## HNRNPK (Heterogeneous nuclear ribonucleoprotein K) in Sus scrofa [A0A287B646]

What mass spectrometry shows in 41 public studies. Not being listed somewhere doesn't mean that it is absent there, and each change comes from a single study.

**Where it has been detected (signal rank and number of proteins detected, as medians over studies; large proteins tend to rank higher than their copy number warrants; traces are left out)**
  pancreatic ductal organoids — rank 40 of 8300 (1 study)
  peripheral blood mononuclear cells — rank 35 of 2800 (1 study)
  airway leukocytes — rank 49 of 2400 (1 study)
  endometrium — rank 76 of 5100 (1 study)
  IPEC-J2 cells — rank 57 of 2000 (1 study)
  lung — rank 90 of 4200 (2 studies, 65 to 110)
  duodenum — rank 84 of 3500 (1 study)
  IPEC-J2 cells (Sus scrofa with Salmonella enterica) — rank 65 of 2100 (1 study)
  jejunum (Sus scrofa domesticus with Porcine epidemic diarrhea virus) — rank 57 of 1300 (1 study)
  lung lower lobe — rank 110 of 3200 (1 study)
  jejunum — rank 70 of 1300 (1 study)
  ileum — rank 110 of 3300 (1 study)
  lung — rank 140 of 4600 (1 study)
  lung upper lobe — rank 120 of 2900 (1 study)
  longissimus dorsi muscle — rank 160 of 5100 (1 study)
  proximal colon — rank 150 of 3500 (1 study)
  pancreas — rank 210 of 6500 (2 studies, 190 to 230)
  distal colon — rank 160 of 3200 (1 study)
  granulosa cells — rank 170 of 3700 (2 studies, 130 to 210)
  stomach pylorus — rank 160 of 3000 (1 study)
  left atrium — rank 220 of 5200 (1 study)
  right atrium — rank 220 of 5200 (1 study)
  small intestine submucosa — rank 110 of 1300 (1 study)
  breast — rank 150 of 2200 (1 study)
  right ventricle — rank 230 of 5000 (1 study)
  left ventricle — rank 240 of 5000 (1 study)
  artery — rank 170 of 2100 (1 study)
  stomach fundus — rank 180 of 2400 (1 study)
  cerebral cortex — rank 260 of 4600 (1 study)
  liver — rank 290 of 3700 (2 studies, 180 to 390)
  vocal fold — rank 190 of 1600 (1 study)
  jejunum — rank 290 of 3500 (1 study)
  cecum — rank 340 of 3500 (1 study)
  kidney — rank 330 of 3300 (1 study)
  caudate nucleus — rank 430 of 5100 (1 study)
  glomerulus — rank 240 of 1400 (1 study)
  anterior pituitary cells — rank 550 of 6400 (1 study)
  oocytes — rank 300 of 1700 (1 study)
  bladder urothelium — rank 180 of 490 (1 study)
  heart left ventricle — rank 400 of 2400 (2 studies, 270 to 540)
  heart — rank 320 of 1400 (1 study)
  heart — rank 480 of 2400 (1 study)
  skeletal muscle — rank 300 of 780 (1 study)
  skeletal muscle — rank 510 of 1900 (2 studies, 390 to 640)
  articular cartilage — rank 300 of 520 (1 study)
  fermented sausage (Sus scrofa with Lactococcus lactis) — rank 630 of 1900 (1 study)

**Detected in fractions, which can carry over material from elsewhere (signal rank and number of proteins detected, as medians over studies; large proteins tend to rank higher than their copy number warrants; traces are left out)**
  kidney, cytosol — rank 50 of 1600 (1 study)
  artery, decellularized extracellular matrix — rank 100 of 2400 (1 study)
  adrenal cortex, extracellular matrix — rank 17 of 66 (1 study)
  liver, cytosol — rank 86 of 1300 (1 study)
  small intestine, decellularized extracellular matrix — rank 46 of 320 (1 study)
  small intestine, extracellular matrix — rank 76 of 700 (1 study)
  stomach, decellularized extracellular matrix — rank 50 of 190 (1 study)
  heart, extracellular matrix — rank 89 of 530 (1 study)
  breast, decellularized extracellular matrix — rank 210 of 1300 (1 study)
  liver, microsomes — rank 260 of 1800 (1 study)
  gastric parietal cells, stimulation-associated vesicles — rank 450 of 2400 (1 study)
  gastric parietal cells, tubulovesicles — rank 460 of 2400 (1 study)
  liver, microsomes — rank 430 of 1600 (1 study)

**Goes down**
  abdominal sepsis with early APRV vs sham laparotomy [blood plasma of female Yorkshire pigs depleted of abundant proteins, 36 h into the experiment]: 2.9-fold (n=4)
  6 months vs 0 months old, large-body Lijiang pigs [longissimus dorsi muscle of large-body Lijiang pigs]: 2.8-fold (n=3)
  6 months vs 0 months old, small-body Lijiang pigs [longissimus dorsi muscle of small-body Lijiang pigs]: 2.2-fold (n=3)